Protein differences between mouse liver and brain (total lysates) [1-248 of 4467]

Total protein lysates from liver and brain cryosections of adult male C57BL/6J mice were compared by TMT10 labelling. The lysates are the inputs of an RNA interactome capture experiment on UV-irradiated sections. The mice were fasted for two hours before sacrifice.

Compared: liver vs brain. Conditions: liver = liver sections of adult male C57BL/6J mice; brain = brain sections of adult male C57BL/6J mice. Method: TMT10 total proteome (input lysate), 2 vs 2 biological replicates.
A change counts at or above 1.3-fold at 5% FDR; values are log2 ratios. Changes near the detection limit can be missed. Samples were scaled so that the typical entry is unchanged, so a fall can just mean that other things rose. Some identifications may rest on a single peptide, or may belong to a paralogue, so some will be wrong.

Of 6279 proteins tested, 2199 were higher and 2268 lower in “liver” than in “brain”.

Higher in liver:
Ugt2b5 (UDP-glucuronosyltransferase) [Q8K169]: +6.7, 2/2 agree; Cyp2c68 (Protein Cyp2c68) [K7N6C2]: +6.1, 2/2 agree; Urah (5-hydroxyisourate hydrolase) [A0A0A0MQC3]: +5.4, 2/2 agree; Hsd3b5 (NADPH-dependent 3-keto-steroid reductase Hsd3b5) [Q61694]: +5.2, 2/2 agree; Akr1c6 (Estradiol 17 beta-dehydrogenase 5) [P70694]: +5.2, 2/2 agree; Ces2g (Carboxylic ester hydrolase) [E9PV38]: +5.1, 2/2 agree; Mup17 (Major urinary protein 17) [B5X0G2]: +5.1, 2/2 agree; Ugt2a3 (UDP-glucuronosyltransferase 2A3) [Q8BWQ1]: +5.0, 2/2 agree; Nexn (Nexilin) [A0A0G2JDY6]: +4.9, 2/2 agree; Bhmt (Betaine--homocysteine S-methyltransferase 1) [O35490]: +4.9, 2/2 agree; Hsd3b6 (3 beta-hydroxysteroid dehydrogenase/Delta 5-->4-isomerase type 6) [O35469]: +4.9, 2/2 agree; Ugt2b1 (UDP-glucuronosyltransferase) [Q8R084]: +4.8, 2/2 agree; Srd5a1 (3-oxo-5-alpha-steroid 4-dehydrogenase 1) [A0A0R4J136]: +4.8, 2/2 agree; Agmat (Guanidino acid hydrolase, mitochondrial) [A2AS89]: +4.7, 2/2 agree; Fabp1 (Fatty acid-binding protein, liver) [P12710]: +4.7, 2/2 agree; Ugt1a6b (UDP-glucuronosyltransferase) [K9J7B2]: +4.7, 2/2 agree; Ftcd (Formimidoyltransferase-cyclodeaminase) [Q91XD4]: +4.7, 2/2 agree; Cyp2f2 (Cytochrome P450 2F2) [P33267]: +4.6, 2/2 agree; Slco1b2 (Solute carrier organic anion transporter family member) [A0A0N4SUN2]: +4.6, 2/2 agree; Hpd (4-hydroxyphenylpyruvate dioxygenase) [P49429]: +4.5, 2/2 agree; Hgd (Homogentisate 1,2-dioxygenase) [O09173]: +4.4, 2/2 agree; Ugt1a1 (UDP-glucuronosyltransferase 1A1) [Q63886]: +4.4, 2/2 agree; Cyp2c39 (Cytochrome P450 2C39) [P56656]: +4.4, 2/2 agree.
Slc10a1 (Hepatic sodium/bile acid cotransporter) [O08705]: +4.4, 2/2 agree; Aadac (Arylacetamide deacetylase) [Q99PG0]: +4.3, 2/2 agree; Adtrp (Androgen-dependent TFPI-regulating protein) [A0A0R4J0W3]: +4.3, 2/2 agree; Cyp2a4 (Cytochrome P450 2A4) [P15392]: +4.3, 2/2 agree; Khk (Ketohexokinase) [A0A0J9YU79]: +4.3, 2/2 agree; Adh1 (Alcohol dehydrogenase 1) [P00329]: +4.3, 2/2 agree; Acsm1 (Acyl-coenzyme A synthetase ACSM1, mitochondrial) [Q91VA0]: +4.3, 2/2 agree; Mttp (Microsomal triglyceride transfer protein large subunit) [O08601]: +4.3, 2/2 agree; Cps1 (Carbamoyl-phosphate synthase [ammonia], mitochondrial) [Q8C196]: +4.3, 2/2 agree; Agpat2 (1-acyl-sn-glycerol-3-phosphate acyltransferase) [Q059U0]: +4.3, 2/2 agree; Ugt2b34 (UDP-glucuronosyltransferase) [Q8K154]: +4.2, 2/2 agree; Rrbp1 (Ribosome-binding protein 1) [A2AVJ7]: +4.2, 2/2 agree; Rdh7 (Retinol dehydrogenase 7) [O88451]: +4.2, 2/2 agree; A1cf (APOBEC1 complementation factor) [Q5YD48]: +4.2, 2/2 agree; Rgn (Regucalcin) [Q64374]: +4.2, 2/2 agree; Fmo5 (Flavin-containing monooxygenase 5) [P97872]: +4.2, 2/2 agree; Slc35d1 (Nucleotide sugar transporter SLC35D1) [A2AKQ0]: +4.2, 2/2 agree; Pygl (Glycogen phosphorylase, liver form) [Q9ET01]: +4.2, 2/2 agree; Hmgcs2 (Hydroxymethylglutaryl-CoA synthase, mitochondrial) [P54869]: +4.1, 2/2 agree; Cyp2c50 (Cytochrome P450 2C50) [Q91X77]: +4.1, 2/2 agree; Alk (ALK tyrosine kinase receptor) [P97793]: +4.1, 2/2 agree; Pbld2 (Phenazine biosynthesis-like domain-containing protein 2) [Q9CXN7]: +4.1, 2/2 agree; Ces1d (Carboxylesterase 1D) [Q8VCT4]: +4.1, 2/2 agree.
Hacl1 (2-hydroxyacyl-CoA lyase 1) [D3YZ54]: +4.1, 2/2 agree; Nudt7 (Peroxisomal coenzyme A diphosphatase NUDT7) [Q99P30]: +4.1, 2/2 agree; Gulo (L-gulonolactone oxidase) [P58710]: +4.1, 2/2 agree; Asgr2 (Asialoglycoprotein receptor 2) [B1AR35]: +4.0, 2/2 agree; Cyp2d10 (Cytochrome P450 2D10) [P24456]: +4.0, 2/2 agree; Mrpl21 (Large ribosomal subunit protein bL21m) [Q9D1N9]: +4.0, 2/2 agree; F11 (Coagulation factor XI) [Q91Y47]: +4.0, 2/2 agree; Aox3 (Aldehyde oxidase 3) [G3X982]: +4.0, 2/2 agree; Mup8 (Major urinary protein 5) [A2AKN8]: +4.0, 2/2 agree; Ceacam1 (Cell adhesion molecule CEACAM1) [P31809]: +4.0, 2/2 agree; Tkfc (Triokinase/FMN cyclase) [Q8VC30]: +4.0, 2/2 agree; Ugdh (UDP-glucose 6-dehydrogenase) [O70475]: +4.0, 2/2 agree; Dpys (Dihydropyrimidinase) [Q9EQF5]: +4.0, 2/2 agree; Hsd17b2 (Estradiol 17-beta-dehydrogenase 2) [P51658]: +4.0, 2/2 agree; Mgst1 (Microsomal glutathione S-transferase 1) [E9QJW0]: +4.0, 2/2 agree; Sec14l4 (SEC14-like protein 4) [Q8R0F9]: +3.9, 2/2 agree; Tmt1b (Thiol S-methyltransferase TMT1B) [Q9DD20]: +3.9, 2/2 agree; Hsd17b13 (17-beta-hydroxysteroid dehydrogenase 13) [Q8VCR2]: +3.9, 2/2 agree; Cyp2c37 (Cytochrome P450 2C37) [P56654]: +3.9, 2/2 agree; Hal (Histidine ammonia-lyase) [B2RXW1]: +3.9, 2/2 agree; Gnmt (Glycine N-methyltransferase) [Q9QXF8]: +3.9, 2/2 agree; Cyp3a13 (Cytochrome P450 3A) [Q3UW87]: +3.9, 2/2 agree; Aldob (Fructose-bisphosphate aldolase) [Q3UER1]: +3.9, 2/2 agree.
Tmem205 (Transmembrane protein 205) [Q91XE8]: +3.9, 2/2 agree; Tasor2 (Protein TASOR 2) [Q5DTT3]: +3.9, 2/2 agree; Scp2 (Sterol carrier protein 2) [P32020]: +3.9, 2/2 agree; Ugt2b36 (UDP-glucuronosyltransferase) [Q3UEP4]: +3.9, 2/2 agree; Haao (3-hydroxyanthranilate 3,4-dioxygenase) [Q78JT3]: +3.8, 2/2 agree; Plin2 (Perilipin-2) [P43883]: +3.8, 2/2 agree; Scarb1 (Scavenger receptor class B member 1) [Q61009]: +3.8, 2/2 agree; Slco1a1 (Solute carrier organic anion transporter family member) [Q53ZW9]: +3.8, 2/2 agree; Selenbp2 (Selenium-binding protein 2) [Q63836]: +3.8, 2/2 agree; Arg1 (Arginase-1) [Q61176]: +3.8, 2/2 agree; Krt8 (Keratin, type II cytoskeletal 8) [P11679]: +3.8, 2/2 agree; Gsta3 (Glutathione S-transferase A3) [P30115]: +3.8, 2/2 agree; Aldh8a1 (2-aminomuconic semialdehyde dehydrogenase) [Q8BH00]: +3.8, 2/2 agree; Ugt1a9 (UDP-glucuronosyltransferase 1A9) [Q62452]: +3.8, 2/2 agree; Elovl2 (Elongation of very long chain fatty acids protein) [Q543J1]: +3.8, 2/2 agree; Iigp1 (Interferon-gamma-inducible GTPase Ifgga1 protein) [J7NNX8]: +3.8, 2/2 agree; Hao1 (Hydroxyacid oxidase 1) [Q3UEE8]: +3.8, 2/2 agree; Mug2 (Murinoglobulin-2) [P28666]: +3.8, 2/2 agree; Asgr1 (Asialoglycoprotein receptor 1) [P34927]: +3.8, 2/2 agree; Zfyve16 (Zinc finger FYVE domain-containing protein 16) [Q80U44]: +3.7, 2/2 agree; Soat2 (Sterol O-acyltransferase 2) [O88908]: +3.7, 2/2 agree; Ces2e (Pyrethroid hydrolase Ces2e) [Q8BK48]: +3.7, 2/2 agree; Uox (Uricase) [P25688]: +3.7, 2/2 agree.
Pon1 (Serum paraoxonase/arylesterase 1) [P52430]: +3.7, 2/2 agree; Ctsc (Dipeptidyl peptidase 1) [P97821]: +3.7, 2/2 agree; Shmt1 (Serine hydroxymethyltransferase) [G3UZ26]: +3.7, 2/2 agree; Cyp4f13 (Protein Cyp4f13) [B8JK07]: +3.7, 2/2 agree; Gstz1 (Maleylacetoacetate isomerase) [Q9WVL0]: +3.7, 2/2 agree; Stard10 (PCTP-like protein) [Q0VG22]: +3.7, 2/2 agree; Cyp2c54 (Cytochrome P450 2C54) [Q6XVG2]: +3.7, 2/2 agree; Comt (Catechol O-methyltransferase) [O88587]: +3.7, 2/2 agree; Aldh1a1 (Aldehyde dehydrogenase 1A1) [P24549]: +3.7, 2/2 agree; Acaa1b (3-ketoacyl-CoA thiolase B, peroxisomal) [Q3UKM0]: +3.7, 2/2 agree; Sds (L-serine dehydratase/L-threonine deaminase) [Q3UEN6]: +3.6, 2/2 agree; Ass1 (Argininosuccinate synthase) [P16460]: +3.6, 2/2 agree; Ctsh (Cathepsin H, isoform CRA_a) [A0A087WR20]: +3.6, 2/2 agree; Ggcx (Gamma-glutamyl carboxylase) [B2RS80]: +3.6, 2/2 agree; Cyp2e1 (Cytochrome P450 2E1) [Q05421]: +3.6, 2/2 agree; Baat (Bile acid-CoA:amino acid N-acyltransferase) [Q91X34]: +3.6, 2/2 agree; Etnk2 (Ethanolamine kinase 2) [A7MCT6]: +3.6, 2/2 agree; Cd1d1 (Antigen-presenting glycoprotein CD1d1) [A0A0R4J090]: +3.6, 2/2 agree; Pklr (Pyruvate kinase) [E9Q509]: +3.6, 2/2 agree; Ces2a (Pyrethroid hydrolase Ces2a) [Q8QZR3]: +3.6, 2/2 agree; Steap4 (Metalloreductase STEAP4) [Q923B6]: +3.6, 2/2 agree; Cyp2c23 (Cytochrome P450 2C44) [E9Q5K4]: +3.6, 2/2 agree; Ces3a (Carboxylesterase 3A) [Q63880]: +3.6, 2/2 agree.
Mat1a (S-adenosylmethionine synthase isoform type-1) [Q91X83]: +3.6, 2/2 agree; Dhtkd1 (2-oxoadipate dehydrogenase complex component E1) [A2ATU0]: +3.6, 2/2 agree; J3KMU2 (Protein Gm21820): +3.6, 2/2 agree; Pigr (Polymeric immunoglobulin receptor) [O70570]: +3.6, 2/2 agree; Gstm6 (Glutathione S-transferase Mu 6) [G5E8M7]: +3.6, 2/2 agree; Stbd1 (Starch-binding domain-containing protein 1) [Q8C7E7]: +3.6, 2/2 agree; Pah (Phenylalanine-4-hydroxylase) [P16331]: +3.5, 2/2 agree; Tmem86b (Lysoplasmalogenase TMEM86B) [Q497J1]: +3.5, 2/2 agree.

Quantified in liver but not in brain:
Ambp (Protein AMBP) [Q07456]: 2/2 replicates.

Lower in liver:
Camk2g (Calcium/calmodulin-dependent protein kinase type II subunit gamma) [Q923T9]: -7.9, 2/2 agree; Ly6h (Lymphocyte antigen 6 complex, locus H, isoform CRA_a) [Q544M1]: -7.2, 2/2 agree; Jakmip3 (Janus kinase and microtubule-interacting protein 3) [Q5DTN8]: -7.2, 2/2 agree; Rac3 (RAS-related C3 botulinum substrate 3, isoform CRA_a) [A2AC13]: -6.1, 2/2 agree; Cdk14 (Cyclin-dependent kinase 14) [E9PVC7]: -5.6, 2/2 agree; Prrt2 (Proline-rich transmembrane protein 2) [E9PUL5]: -5.6, 2/2 agree; Ndrg4 (Protein NDRG4) [Q8BTG7]: -5.3, 2/2 agree; Itgb8 (Integrin beta-8) [Q0VBD0]: -5.3, 2/2 agree.
Basp1 (Brain acid soluble protein 1) [Q91XV3]: -5.2, 2/2 agree; Nrgn (Neurogranin) [P60761]: -5.2, 2/2 agree; Vat1l (Synaptic vesicle membrane protein VAT-1 homolog-like) [Q80TB8]: -5.0, 2/2 agree; Lrguk (Leucine-rich repeat and guanylate kinase domain-containing protein) [Q9D5S7]: -5.0, 2/2 agree; Aqp4 (Aquaporin 4, isoform CRA_a) [A0A0R4J0Z3]: -5.0, 2/2 agree; Cend1 (Cell cycle exit and neuronal differentiation protein 1) [Q9JKC6]: -5.0, 2/2 agree; Uchl1 (Ubiquitin carboxyl-terminal hydrolase isozyme L1) [Q9R0P9]: -4.9, 2/2 agree; Ralyl (RNA-binding Raly-like protein) [A0A0A6YXQ8]: -4.9, 2/2 agree.
Pfn2 (Profilin-2) [Q9JJV2]: -4.8, 2/2 agree; Stx1a (Syntaxin-1A) [O35526]: -4.8, 2/2 agree; Tubb2a (Tubulin beta-2A chain) [Q7TMM9]: -4.7, 2/2 agree; Syp (Synaptophysin) [Q62277]: -4.7, 2/2 agree; Gap43 (Neuromodulin) [P06837]: -4.6, 2/2 agree; Svop (Synaptic vesicle 2-related protein) [Q8BFT9]: -4.6, 2/2 agree; Cldn11 (Claudin-11) [Q60771]: -4.6, 2/2 agree; Mlc1 (Membrane protein MLC1) [E9QP87]: -4.6, 2/2 agree.
Ermn (Ermin) [Q5EBJ4]: -4.6, 2/2 agree; Vamp2 (Vesicle-associated membrane protein 2) [B0QZN5]: -4.5, 2/2 agree; Necab2 (N-terminal EF-hand calcium-binding protein 2) [D3Z103]: -4.5, 2/2 agree; Nefl (Neurofilament light polypeptide) [P08551]: -4.5, 2/2 agree; Plp1 (Myelin proteolipid protein) [P60202]: -4.5, 2/2 agree; Crym (Ketimine reductase mu-crystallin) [O54983]: -4.4, 2/2 agree; Slc39a12 (Zinc transporter ZIP12) [Q5FWH7]: -4.4, 2/2 agree; Slc1a2 (Excitatory amino acid transporter 2) [P43006]: -4.4, 2/2 agree.
Nefh (Neurofilament heavy polypeptide) [P19246]: -4.3, 2/2 agree; Gpm6b (Glycoprotein m6b, isoform CRA_g) [A2AEG6]: -4.3, 2/2 agree; Rab3a (Ras-related protein Rab-3A) [P63011]: -4.3, 2/2 agree; Mag (Myelin-associated glycoprotein) [P20917]: -4.3, 2/2 agree; Sccpdh (Saccharopine dehydrogenase-like oxidoreductase) [Q8R127]: -4.3, 2/2 agree; Mbp (Myelin basic protein) [F6RT34]: -4.2, 2/2 agree; Opcml (Opioid binding protein/cell adhesion molecule-like) [G5E8G3]: -4.2, 2/2 agree; Omg (Oligodendrocyte myelin glycoprotein) [G3XA53]: -4.2, 2/2 agree.
Syt1 (Synaptotagmin I) [H6RXZ1]: -4.2, 2/2 agree; Prnp (Major prion protein) [P04925]: -4.2, 2/2 agree; Syngr3 (Synaptogyrin-3) [Q8R191]: -4.2, 2/2 agree; Tubb2b (Tubulin beta chain) [B2RSN3]: -4.2, 2/2 agree; Gad2 (Glutamate decarboxylase 2) [P48320]: -4.1, 2/2 agree; Ina (Alpha-internexin) [P46660]: -4.1, 2/2 agree; Tppp (RIKEN cDNA 2900041A09, isoform CRA_a) [Q3URG1]: -4.1, 2/2 agree; Tubb4a (Tubulin beta-4A chain) [Q9D6F9]: -4.1, 2/2 agree.
Syt2 (Synaptotagmin II) [A0A0R4J2C2]: -4.1, 2/2 agree; Lcmt2 (tRNA wybutosine-synthesizing protein 4) [Q8BYR1]: -4.1, 2/2 agree; Gja1 (Gap junction alpha-1 protein) [P23242]: -4.1, 2/2 agree; Atp1a2 (Sodium/potassium-transporting ATPase subunit alpha) [Q3UHK5]: -4.0, 2/2 agree; Synpr (Synaptoporin) [Q8BGN8]: -4.0, 2/2 agree; Eno2 (Gamma-enolase) [P17183]: -4.0, 2/2 agree; Syn1 (Synapsin-1) [O88935]: -4.0, 2/2 agree; Cnp (2',3'-cyclic-nucleotide 3'-phosphodiesterase) [P16330]: -4.0, 2/2 agree.
Sv2a (Synaptic vesicle glycoprotein 2A) [Q9JIS5]: -4.0, 2/2 agree; Ntm (Neurotrimin) [D3Z396]: -4.0, 2/2 agree; Sncb (Beta-synuclein) [Q91ZZ3]: -4.0, 2/2 agree; Slc6a11 (Sodium- and chloride-dependent GABA transporter 3) [P31650]: -4.0, 2/2 agree; Rab3b (Ras-related protein Rab-3B) [A2A7Z6]: -4.0, 2/2 agree; Negr1 (Neuronal growth regulator 1) [A0A4W9]: -3.9, 2/2 agree; Vamp1 (Vesicle-associated membrane protein 1) [A0A0N4SUV3]: -3.9, 2/2 agree; Stx1b (Syntaxin-1B) [P61264]: -3.9, 2/2 agree.
Cacnb4 (Voltage-dependent L-type calcium channel subunit beta-4) [Q8R0S4]: -3.9, 2/2 agree; Pakap (PALM2-AKAP2 fusion protein) [O54931]: -3.9, 2/2 agree; Dpp6 (Dipeptidyl aminopeptidase-like protein 6) [Q80VM5]: -3.9, 2/2 agree; Scn4b (Sodium channel beta4 subunit) [Q1MXF9]: -3.9, 2/2 agree; Ckb (Creatine kinase B-type) [Q04447]: -3.9, 2/2 agree; Gria3 (Glutamate receptor 3) [B0QZW1]: -3.9, 2/2 agree; Atp6v0c (V-type proton ATPase proteolipid subunit) [A3KML5]: -3.9, 2/2 agree; Map2 (Microtubule-associated protein) [G3UZJ2]: -3.9, 2/2 agree.
Atp1a3 (Sodium/potassium-transporting ATPase subunit alpha) [A0A0G2JGX4]: -3.9, 2/2 agree; Septin6 (Septin-6) [Q9R1T4]: -3.8, 2/2 agree; Atp2b2 (Calcium-transporting ATPase) [F8WHB1]: -3.8, 2/2 agree; Phyhipl (Phytanoyl-CoA hydroxylase-interacting protein-like) [Q8BGT8]: -3.8, 2/2 agree; Cfap47 (Cilia and flagella-associated protein 47) [A0A0G2JEB6]: -3.8, 2/2 agree; Ctnnd2 (Catenin delta-2) [E9QKH8]: -3.8, 2/2 agree; Dlgap1 (Disks large-associated protein 1) [Q9D415]: -3.8, 2/2 agree; Cyp46a1 (Cholesterol 24-hydroxylase) [Q3US73]: -3.8, 2/2 agree.
Pdxp (Chronophin) [P60487]: -3.8, 2/2 agree; Hcn2 (Potassium/sodium hyperpolarization-activated cyclic nucleotide-gated channel 2) [O88703]: -3.8, 2/2 agree; Rhob (Rho-related GTP-binding protein RhoB) [P62746]: -3.8, 2/2 agree; Tagln3 (Transgelin-3) [Q9R1Q8]: -3.8, 2/2 agree; Slc32a1 (Vesicular inhibitory amino acid transporter) [O35633]: -3.8, 2/2 agree; Ckmt1 (Creatine kinase U-type, mitochondrial) [P30275]: -3.8, 2/2 agree; Exosc8 (CBP-interacting protein 3) [Q546F8]: -3.8, 2/2 agree; Plcxd3 (Phosphatidylinositol-specific phospholipase C, X domain containing 3) [G3X9A7]: -3.8, 2/2 agree.
Gfap (Glial fibrillary acidic protein) [P03995]: -3.8, 2/2 agree; Pak1 (Serine/threonine-protein kinase PAK 1) [G5E884]: -3.7, 2/2 agree; Rap2b (Ras-related protein Rap-2b) [P61226]: -3.7, 2/2 agree; Dnajc6 (Auxilin) [Q80TZ3]: -3.7, 2/2 agree; Camk2a (Calcium/calmodulin-dependent protein kinase type II subunit alpha) [F8WIS9]: -3.7, 2/2 agree; Pfkp (ATP-dependent 6-phosphofructokinase) [Q8C605]: -3.7, 2/2 agree; Lgi3 (Leucine-rich repeat LGI family member 3) [Q8K406]: -3.7, 2/2 agree; Ptprz1 (Receptor-type tyrosine-protein phosphatase zeta) [B9EKR1]: -3.7, 2/2 agree.
Gnao1 (Guanine nucleotide-binding protein G(o) subunit alpha) [P18872]: -3.7, 2/2 agree; Aak1 (AP2-associated protein kinase 1) [Q3UHJ0]: -3.6, 2/2 agree; Gad1 (Glutamate decarboxylase 1) [P48318]: -3.6, 2/2 agree; Cds1 (Phosphatidate cytidylyltransferase 1) [P98191]: -3.6, 2/2 agree; Jam3 (Junctional adhesion molecule C) [Q9D8B7]: -3.6, 2/2 agree; Gls (Glutaminase kidney isoform, mitochondrial) [D3Z7P3]: -3.6, 2/2 agree; Cbln1 (Cbln1 protein) [Q7TNF5]: -3.6, 2/2 agree; Gnb5 (Guanine nucleotide-binding protein subunit beta-5) [P62881]: -3.6, 2/2 agree.
Sdc3 (Syndecan-3) [Q64519]: -3.6, 2/2 agree; Pcsk2 (Neuroendocrine convertase 2) [P21661]: -3.6, 2/2 agree; Hpcal4 (Hippocalcin-like 4) [B2RRY8]: -3.6, 2/2 agree; Scamp5 (Secretory carrier-associated membrane protein 5) [Q9JKD3]: -3.6, 2/2 agree; Dnm1 (Dynamin-1) [A0A0J9YUN4]: -3.6, 2/2 agree; Sh3gl2 (Endophilin-A1) [A2ALV3]: -3.6, 2/2 agree; Crmp1 (Dihydropyrimidinase-related protein 1) [P97427]: -3.6, 2/2 agree; Cntn1 (Contactin-1) [P12960]: -3.6, 2/2 agree.
Atp1b1 (Sodium/potassium-transporting ATPase subunit beta-1) [P14094]: -3.6, 2/2 agree; Tuba8 (Tubulin alpha-8 chain) [Q9JJZ2]: -3.6, 2/2 agree; Nefm (Neurofilament 3, medium) [A0A0R4J036]: -3.6, 2/2 agree; Cpne6 (Copine-6) [Q9Z140]: -3.6, 2/2 agree; Tmem179 (Transmembrane protein 179) [Q8BHH9]: -3.5, 2/2 agree; Slc39a10 (Zinc transporter ZIP10) [Q6P5F6]: -3.5, 2/2 agree; Plppr4 (Phospholipid phosphatase-related protein type 4) [A0A0G2JGY9]: -3.5, 2/2 agree; Kcnj10 (ATP-sensitive inward rectifier potassium channel 10) [Q56VN0]: -3.5, 2/2 agree.
Nlgn3 (Neuroligin-3) [A2AGI2]: -3.5, 2/2 agree; Pde4d (Phosphodiesterase) [B1PSD9]: -3.5, 2/2 agree.

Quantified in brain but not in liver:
Faim2 (Protein lifeguard 2) [Q8K097]: 2/2 replicates; Fxyd6 (FXYD domain-containing ion transport regulator 6) [Q9D164]: 2/2 replicates.

Proteins higher in liver are mostly hepatocyte detoxification and bile enzymes and transporters, including UDP-glucuronosyltransferases, cytochromes P450, Slc10a1 and Slco1b2. Tyrosine-catabolism enzymes Hpd and Hgd and the major urinary protein Mup17 are also higher in liver. Brain exceeds liver in neuronal and synaptic proteins (Syp, Stx1a, Vamp2, Gap43, Nefl, Uchl1), in myelin and oligodendrocyte proteins (Cldn11, Ermn) and in the astrocytic proteins Aqp4 and Mlc1.